== Phenylalanine--tRNA ligase beta subunit (FARSB) in Homo sapiens (entries 1 to 288 of 1152) ==

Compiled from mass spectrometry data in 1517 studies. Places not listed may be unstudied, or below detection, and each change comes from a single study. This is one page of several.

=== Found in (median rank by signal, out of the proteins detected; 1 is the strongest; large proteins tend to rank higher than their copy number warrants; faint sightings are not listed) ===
- dentate gyrus | no. 110 of 4900 (1 study)
- prostate tumor orthograft (Homo sapiens with Mus musculus) | no. 92 of 3000 (1 study)
- Purkinje cells | no. 120 of 3400 (1 study)
- SNU-423 cells | no. 180 of 6600 (1 study)
- THP-1 macrophages (Homo sapiens with Vaccinia virus) | no. 200 of 7200 (1 study)
- K029A cells | no. 190 of 6600 (1 study)
- T2 cells | no. 160 of 4700 (1 study)
- COR-L24 cells | no. 230 of 8500 (1 study)
- WaGa cells (Homo sapiens with Merkel cell polyomavirus) | no. 190 of 4200 (1 study)
- SaOS-2 cells | no. 230 of 5400 (2 studies, 210 to 240)
- PeTa cells | no. 190 of 3700 (1 study)
- NCI-H929 cells | no. 300 of 8500 (1 study)
- MEL202 R625G-DEG cells | no. 290 of 7900 (1 study)
- TT cells | no. 300 of 8100 (1 study)
- epidermis of skin equivalent | no. 200 of 3700 (1 study)
- pancreatic neuroendocrine neoplasm | no. 280 of 7000 (1 study)
- Ewing sarcoma xenograft tumors (Homo sapiens with Mus musculus) | no. 260 of 5600 (1 study)
- KM12 cells | no. 260 of 5500 (2 studies, 180 to 340)
- HaCaT cells (Homo sapiens with Human alphaherpesvirus 1) | no. 260 of 5800 (1 study)
- A673 cells | no. 270 of 5900 (2 studies, 140 to 410)
- MKL-1 cells (Homo sapiens with Merkel cell polyomavirus) | no. 220 of 3900 (1 study)
- PANC-1 and stellate cell co-culture | no. 170 of 2200 (1 study)
- premotor cortex | no. 220 of 3700 (1 study)
- LM2 cells | no. 310 of 7400 (1 study)
- GSC456 glioblastoma stem cells | no. 320 of 7000 (1 study)
- SW1463 cells | no. 360 of 8600 (1 study)
- PSN1 cells | no. 370 of 8900 (1 study)
- HEL92.1.7 cells | no. 300 of 5800 (1 study)
- A549 cells (Homo sapiens with Simian adenovirus Y25 with Severe acute respiratory syndrome coronavirus 2) | no. 320 of 6400 (1 study)
- entorhinal cortex | no. 280 of 4800 (1 study)
- NCI-H660 cells | no. 400 of 9500 (1 study)
- JJN-3 cells | no. 380 of 8400 (1 study)
- cancer cell lines | no. 350 of 6900 (2 studies, 190 to 510)
- 293T cells (Homo sapiens with Severe acute respiratory syndrome coronavirus 2) | no. 360 of 7600 (1 study)
- HMy2.C1R cells | no. 370 of 7700 (1 study)
- patient-derived tumoroids | no. 340 of 6600 (1 study)
- cultured breast cell line | no. 350 of 6900 (1 study)
- SNU-C5 cells (Homo sapiens with Escherichia coli) | no. 410 of 9100 (1 study)
- RPMI-8226 cells | no. 300 of 4900 (3 studies, 250 to 440)
- JeKo-1 cells | no. 320 of 5500 (1 study)
- medulloblastoma tumor | no. 400 of 8300 (1 study)
- U1 cells (Homo sapiens with Human immunodeficiency virus 1) | no. 350 of 6400 (1 study)
- midbrain organoids | no. 290 of 4400 (2 studies, 190 to 390)
- NALM-6 cells | no. 400 of 8100 (1 study)
- cortical organoids | no. 310 of 4900 (4 studies, 110 to 570)
- KG-1 cells | no. 340 of 6000 (1 study)
- low-grade serous ovarian cancer cells | no. 260 of 3400 (1 study)
- SNU-C5 cells | no. 400 of 8000 (1 study)
- SU.86.86 cells | no. 400 of 7900 (1 study)
- exocrine pancreas | no. 350 of 5800 (2 studies, 310 to 390)
- H1792 cells | no. 250 of 2900 (1 study)
- osteosarcoma cells | no. 390 of 7100 (1 study)
- MRC-5 cells (Homo sapiens with Simian adenovirus Y25 with Severe acute respiratory syndrome coronavirus 2) | no. 360 of 5900 (1 study)
- tumor pericytes | no. 350 of 5600 (1 study)
- 1321N1 cells | no. 490 of 11000 (1 study)
- reticulocytes | no. 160 of 1200 (1 study)
- enteroids | no. 380 of 6300 (1 study)
- HFFF2 cells (Homo sapiens with Human betaherpesvirus 5) | no. 390 of 6800 (1 study)
- KM12C cells | no. 390 of 6800 (1 study)
- CHME3 cells | no. 290 of 3800 (1 study)
- lymphoma cell lines | no. 450 of 9100 (1 study)
- SK-MEL-28 cells | no. 400 of 7000 (2 studies, 380 to 420)
- pancreatic islets | no. 330 of 4700 (3 studies, 280 to 380)
- HCCLM3 cells | no. 370 of 5800 (1 study)
- HFFF2 cells | no. 400 of 6700 (1 study)
- LNCaP AI cells | no. 400 of 6700 (1 study)
- LNCaP cells | no. 350 of 5000 (8 studies, middle half 230 to 490)
- CHP-212 cells | no. 220 of 1900 (1 study)
- KG-1a cells | no. 380 of 6000 (1 study)
- HAP1 cells | no. 420 of 7000 (12 studies, middle half 360 to 600)
- KCNR cells | no. 470 of 8700 (1 study)
- iPSC-derived neuronal cells | no. 440 of 7600 (1 study)
- Mast97 cells | no. 470 of 8700 (1 study)
- MCF7 and T47D cells | no. 440 of 7400 (1 study)
- cultured cancer cells | no. 470 of 8300 (1 study)
- IMR-90 cells | no. 440 of 7500 (1 study)
- medulloblastoma | no. 450 of 7700 (2 studies, 380 to 520)
- low-grade serous ovarian carcinoma cell lines | no. 380 of 5500 (1 study)
- tumor | no. 410 of 6200 (1 study)
- SK-N-BE(2) cells | no. 420 of 6600 (2 studies, 400 to 440)
- fibroblasts (Homo sapiens with human cytomegalovirus) | no. 420 of 6600 (1 study)
- CD34+ hematopoietic stem/progenitor cells | no. 430 of 7000 (1 study)
- KM12SM cells | no. 430 of 6700 (1 study)
- hippocampal graft (Homo sapiens with Mus musculus) | no. 460 of 7600 (1 study)
- B-ALL cells | no. 220 of 1800 (1 study)
- fibroblasts (Homo sapiens with Human betaherpesvirus 5) | no. 440 of 6900 (1 study)
- placenta barrier model | no. 440 of 7000 (1 study)
- HFFF-TERT fibroblasts (Homo sapiens with Human betaherpesvirus 5) | no. 450 of 7000 (2 studies, 430 to 470)
- Flp-In 293 cells | no. 470 of 7700 (1 study)
- WM239A cells | no. 460 of 7200 (1 study)
- perirhinal cortex | no. 380 of 4900 (1 study)
- LP-1 cells | no. 490 of 8100 (1 study)
- iPSC-derived astrocytes (Homo sapiens with JC polyomavirus) | no. 470 of 7600 (1 study)
- CA1 region of hippocampus | no. 400 of 5300 (1 study)
- MOLT-4 cells | no. 410 of 5600 (2 studies, 380 to 440)
- neuroblastoma cells | no. 340 of 3800 (1 study)
- pericytes | no. 440 of 6500 (1 study)
- RS4;11 cells | no. 420 of 5800 (1 study)
- OKF6/TERT1 cells | no. 360 of 4100 (1 study)
- MAST109 cells | no. 520 of 8700 (1 study)
- 1BR3-hTERT cells | no. 480 of 7400 (1 study)
- MNT-1 cells | no. 420 of 5800 (2 studies, 240 to 600)
- Caco-2 cells (Homo sapiens with Severe acute respiratory syndrome coronavirus 2) | no. 400 of 5100 (4 studies, 340 to 510)
- Hep3B2.1-7 cells | no. 450 of 6600 (1 study)
- SD-1 cells | no. 420 of 5700 (1 study)
- SW1990 cells | no. 470 of 7000 (1 study)
- LS1034 cells | no. 500 of 7900 (1 study)
- SIG-M5 cells | no. 430 of 5800 (1 study)
- induced neurons | no. 430 of 5900 (5 studies, 140 to 660)
- SK-N-BE(2) cells (Homo sapiens with Human alphaherpesvirus 3) | no. 420 of 5600 (1 study)
- PLB-985 cells | no. 440 of 5900 (1 study)
- KMS-34 cells | no. 400 of 4700 (1 study)
- C1R cells | no. 280 of 2200 (1 study)
- SKM-1 cells | no. 450 of 6000 (1 study)
- lymphoblastoid cells | no. 350 of 3600 (2 studies, 250 to 450)
- DKFZ-BT40 cells | no. 440 of 5600 (1 study)
- NT2-D1 cells | no. 410 of 4800 (1 study)
- colorectal cancer organoids | no. 400 of 4600 (4 studies, 230 to 980)
- A549 cells (Homo sapiens with Human adenovirus C serotype 5) | no. 460 of 5600 (1 study)
- NB1 cells | no. 560 of 8300 (2 studies, 260 to 850)
- choroid plexus organoids | no. 490 of 6300 (1 study)
- SCaBER cells | no. 450 of 5400 (1 study)
- Ewing sarcoma cells | no. 530 of 7300 (1 study)
- NCI-H1568 cells | no. 520 of 7200 (1 study)
- OECM-1 cells | no. 510 of 6700 (1 study)
- naive T cells | no. 460 of 5400 (1 study)
- OPM-2 cells | no. 560 of 8100 (1 study)
- UPMM3 cells | no. 360 of 3200 (1 study)
- LS180 cells | no. 650 of 11000 (1 study)
- SK-MEL-147 cells | no. 560 of 8000 (1 study)
- HL-60 cells | no. 430 of 4600 (6 studies, 220 to 560)
- BJ fibroblasts | no. 320 of 2500 (1 study)
- DAOY cells | no. 490 of 5900 (2 studies, 130 to 850)
- PC-3 cells | no. 480 of 5800 (10 studies, middle half 420 to 590)
- cerebral cortex | no. 430 of 4600 (6 studies, 240 to 550)
- U-87 MG cells | no. 460 of 5200 (4 studies, 33 to 650)
- mesangial cells | no. 530 of 6800 (1 study)
- Ramos cells | no. 430 of 4500 (5 studies, 370 to 910)
- nasal mucosa | no. 410 of 4000 (1 study)
- GAMG cells | no. 540 of 7000 (2 studies, 400 to 690)
- KYSE-270 cells | no. 590 of 8300 (1 study)
- imBMEP-A cells | no. 390 of 3500 (1 study)
- KBM-7 cells | no. 570 of 7500 (1 study)
- SET-2 cells | no. 510 of 5900 (1 study)
- TIG-3 cells | no. 540 of 6700 (1 study)
- MIA PaCa-2 cells | no. 470 of 5100 (13 studies, middle half 370 to 540)
- MRC-5 cells | no. 450 of 4700 (2 studies, 400 to 510)
- Panc 10.05 cells | no. 490 of 5500 (1 study)
- UPMD2 cells | no. 370 of 3200 (1 study)
- bladder cancer cell lines | no. 460 of 4900 (1 study)
- BLM cells | no. 580 of 7700 (1 study)
- kidney tubular epithelial cells | no. 640 of 9200 (1 study)
- RT-112 cells | no. 340 of 2600 (2 studies, 260 to 410)
- CD4+CCR6+ T cells | no. 470 of 5000 (1 study)
- articular chondrocytes | no. 570 of 7200 (1 study)
- SUM159PT cells | no. 500 of 5600 (5 studies, 350 to 1300)
- CHLA-266 cells | no. 350 of 2700 (1 study)
- pancreas | no. 400 of 3600 (6 studies, 140 to 970)
- K562 cells | no. 510 of 5900 (24 studies, middle half 400 to 700)
- Burkitt lymphoma tumor | no. 470 of 4900 (1 study)
- intestinal epithelial cell monolayers | no. 500 of 5500 (1 study)
- RKO cells | no. 490 of 5200 (9 studies, middle half 460 to 610)
- HFFF-TERT fibroblasts | no. 560 of 6900 (2 studies, 300 to 830)
- cancer-associated fibroblasts | no. 560 of 6700 (2 studies, 350 to 760)
- MM.1S cells | no. 510 of 5600 (8 studies, middle half 450 to 620)
- induced pluripotent stem cells | no. 570 of 7000 (20 studies, middle half 490 to 780)
- BJ-5ta cells | no. 550 of 6400 (1 study)
- Jurkat cells | no. 520 of 5600 (19 studies, middle half 440 to 600)
- A549-ACE2 cells (Homo sapiens with Severe acute respiratory syndrome coronavirus 2) | no. 520 of 5700 (3 studies, 480 to 850)
- OCI cells | no. 370 of 2900 (1 study)
- urothelial cells | no. 600 of 7500 (1 study)
- trophectoderm-like cells | no. 640 of 8600 (1 study)
- UT-7 cells | no. 530 of 5900 (1 study)
- urothelial cells (Homo sapiens with BK polyomavirus) | no. 600 of 7500 (1 study)
- Calu-3 cells (Homo sapiens with Severe acute respiratory syndrome coronavirus 2) | no. 600 of 7400 (4 studies, 360 to 770)
- luminal progenitor cells | no. 530 of 5800 (1 study)
- T-REx-293 cells | no. 590 of 7100 (2 studies, 550 to 630)
- iPSC-derived neural cells | no. 640 of 8300 (1 study)
- iPSC-derived retinal pigment epithelium | no. 610 of 7600 (1 study)
- QBI-293 cells | no. 590 of 7000 (1 study)
- A549-ACE2 cells | no. 530 of 5700 (3 studies, 480 to 850)
- HFFF-TERT fibroblasts (Homo sapiens with Vaccinia virus) | no. 590 of 6900 (2 studies, 310 to 870)
- MEG-01 cells | no. 610 of 7300 (2 studies, 600 to 610)
- SCC13 cells | no. 470 of 4400 (1 study)
- fibroblasts (Homo sapiens with Murine respirovirus) | no. 610 of 7300 (1 study)
- LN-229 cells | no. 380 of 2900 (1 study)
- LNCaP-abl cells | no. 310 of 1900 (1 study)
- 143B cells | no. 480 of 4500 (1 study)
- cervical squamous cell carcinoma cells | no. 570 of 6300 (1 study)
- MD55A3 cells | no. 630 of 7700 (1 study)
- glioma stem cells | no. 600 of 7000 (3 studies, 290 to 630)
- RD cells | no. 630 of 7700 (2 studies, 580 to 680)
- frontal cortex | no. 420 of 3500 (6 studies, 220 to 640)
- OV81.2 cells | no. 610 of 7200 (1 study)
- iris | no. 380 of 2800 (1 study)
- A549 cells (Homo sapiens with Influenza A virus) | no. 610 of 7100 (4 studies, 400 to 800)
- gastric cancer cell lines | no. 620 of 7500 (1 study)
- SK-N-BE(2)-C cells | no. 500 of 4700 (1 study)
- iPSC-derived neurons | no. 600 of 6800 (6 studies, 310 to 1100)
- KM12L4a cells | no. 550 of 5600 (1 study)
- giant cell tumor of bone cells | no. 610 of 7000 (1 study)
- OCI-AML5 cells | no. 560 of 5900 (1 study)
- UPMM2 cells | no. 400 of 3000 (1 study)
- A549 cells | no. 570 of 6200 (32 studies, middle half 410 to 700)
- Merkel cell carcinoma xenograft tumor (Homo sapiens with Mus musculus) | no. 760 of 11000 (1 study)
- spinal cord | no. 210 of 820 (1 study)
- pancreatic β-like cell spheroids | no. 360 of 2400 (1 study)
- renal proximal tubular epithelial cells | no. 640 of 7500 (1 study)
- 22Rv1 cells | no. 530 of 5100 (9 studies, middle half 480 to 830)
- MM6 cells | no. 570 of 5900 (1 study)
- 293T cells | no. 550 of 5400 (2 studies, 360 to 730)
- dorsolateral prefrontal cortex | no. 400 of 2800 (1 study)
- HEK293 Flp-In cells | no. 690 of 8400 (1 study)
- cortical plate | no. 380 of 2600 (1 study)
- renal proximal tubular epithelial cells (Homo sapiens with BK polyomavirus) | no. 650 of 7500 (1 study)
- HCT116 cells | no. 540 of 5100 (34 studies, middle half 460 to 700)
- OCI-Ly1 cells | no. 670 of 7900 (1 study)
- mobilized peripheral blood CD34+ cells | no. 690 of 8300 (1 study)
- NCI-H2030 cells | no. 570 of 5600 (2 studies, 450 to 690)
- RC-K8 cells | no. 670 of 7800 (1 study)
- pericytes (Homo sapiens with Human immunodeficiency virus 1 with Severe acute respiratory syndrome coronavirus 2) | no. 620 of 6500 (1 study)
- HEK293T cells | no. 550 of 5200 (47 studies, middle half 440 to 720)
- neurons | no. 580 of 5800 (1 study)
- EBC-1 cells | no. 640 of 7100 (1 study)
- temporal cortex | no. 530 of 4800 (2 studies, 510 to 550)
- dermal microvascular endothelial cells | no. 630 of 6700 (2 studies, 420 to 840)
- TEX cells | no. 630 of 6800 (1 study)
- NCM460 cells | no. 280 of 1300 (1 study)
- trophoblast stem cells | no. 560 of 5200 (2 studies, 380 to 730)
- EOL-1 cells | no. 590 of 5900 (1 study)
- prostate cancer cells | no. 650 of 7100 (3 studies, 460 to 1200)
- SW620 cells | no. 550 of 5000 (6 studies, 440 to 660)
- brain endothelial cells | no. 720 of 8500 (1 study)
- MDA-MB-231-LM2 cells | no. 580 of 5600 (1 study)
- ACH-3P cells | no. 400 of 2600 (1 study)
- A549-hACE2 cells (Homo sapiens with Severe acute respiratory syndrome coronavirus 2) | no. 640 of 6700 (1 study)
- VCaP cells | no. 620 of 6300 (2 studies, 440 to 800)
- ME-1 cells | no. 590 of 5800 (1 study)
- NB4 cells | no. 550 of 4900 (2 studies, 470 to 630)
- NCI-H292 cells | no. 350 of 2000 (1 study)
- Caco-2 cells | no. 530 of 4500 (7 studies, 310 to 2200)
- Huh7 cells (Homo sapiens with Severe acute respiratory syndrome coronavirus 2) | no. 610 of 5900 (2 studies, 520 to 700)
- A549-hACE2 cells | no. 650 of 6700 (1 study)
- Panc-1 cells | no. 600 of 5600 (8 studies, middle half 560 to 630)
- ovarian clear cell carcinoma cells | no. 620 of 6100 (1 study)
- H4 cells | no. 580 of 5100 (1 study)
- limbal epithelial stem cells | no. 520 of 4100 (1 study)
- bone marrow reticulocytes | no. 340 of 1700 (1 study)
- LUHMES cells | no. 560 of 4700 (2 studies, 500 to 620)
- brain | no. 560 of 4700 (5 studies, 350 to 750)
- hippocampus | no. 520 of 4100 (4 studies, 280 to 720)
- T47D cells | no. 530 of 4300 (8 studies, middle half 460 to 610)
- N/TERT keratinocytes | no. 560 of 4700 (1 study)
- skin tumor | no. 660 of 6500 (1 study)
- H441 cells | no. 710 of 7600 (3 studies, 370 to 1100)
- U251 cells | no. 600 of 5400 (3 studies, 580 to 950)
- Calu-3 cells | no. 710 of 7400 (2 studies, 640 to 770)
- pericytes (Homo sapiens with Severe acute respiratory syndrome coronavirus 2) | no. 660 of 6500 (1 study)
- PC-3 and PC-3M cells | no. 420 of 2600 (1 study)
- ES-2 cells | no. 570 of 4800 (1 study)
- HFE145 cells | no. 400 of 2400 (1 study)
- D283 Med cells | no. 810 of 9600 (1 study)
- SEM cells | no. 750 of 8100 (1 study)
- brain microvascular endothelial cells | no. 580 of 4900 (5 studies, 440 to 770)
- oocytes | no. 360 of 1900 (1 study)
- EGI-1 cells | no. 630 of 5800 (1 study)
- BT12 cells | no. 400 of 2400 (1 study)
- SiHa cells (Homo sapiens with Human papillomavirus type 16) | no. 520 of 3900 (1 study)
- hTERT RPE-1 cells | no. 700 of 7100 (3 studies, 440 to 990)
- striatum | no. 240 of 840 (1 study)
- iPSC-derived myoblasts | no. 630 of 5700 (1 study)
- cerebral organoids | no. 620 of 5400 (9 studies, middle half 540 to 710)
- RPE1 cells | no. 460 of 3000 (5 studies, 310 to 900)
- cholangiocytes | no. 730 of 7500 (1 study)
- bone marrow mesenchymal stem cells | no. 540 of 4000 (3 studies, 400 to 1100)
- OE33 cells | no. 570 of 4600 (2 studies, 530 to 620)
- HFFF-TERT fibroblasts (Homo sapiens with human cytomegalovirus) | no. 650 of 5800 (1 study)
- kidney endothelial cells | no. 790 of 8500 (1 study)
- SW1710 cells | no. 430 of 2500 (1 study)
- dental pulp stem cells | no. 560 of 4400 (1 study)
- PEER cells | no. 500 of 3400 (1 study)
- Hs 578T cells | no. 640 of 5600 (2 studies, 630 to 660)
- A549 cells (Homo sapiens with Influenza B virus) | no. 630 of 5300 (1 study)
- iPS cells | no. 500 of 3400 (5 studies, 420 to 800)
- BE(2)-C cells | no. 640 of 5400 (2 studies)
- cerebellar white matter | no. 260 of 890 (1 study)
- lung endothelial cells | no. 800 of 8500 (1 study)
- ML-2 cells | no. 660 of 5800 (1 study)